== Sus scrofa START domain-containing protein (LOC100621260) ==

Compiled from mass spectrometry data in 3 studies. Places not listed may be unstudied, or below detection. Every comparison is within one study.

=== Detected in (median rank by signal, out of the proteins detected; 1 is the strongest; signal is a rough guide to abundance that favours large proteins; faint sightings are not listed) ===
  lung | no. 1300 of 2800 (2 studies, 380 to 2300)
  lung | no. 3300 of 6100 (1 study)

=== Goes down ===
  lung biopsies of anaesthetised Yorkshire pigs; endpoint after lavage and harmful ventilation vs before injury: 3.3-fold (n=2)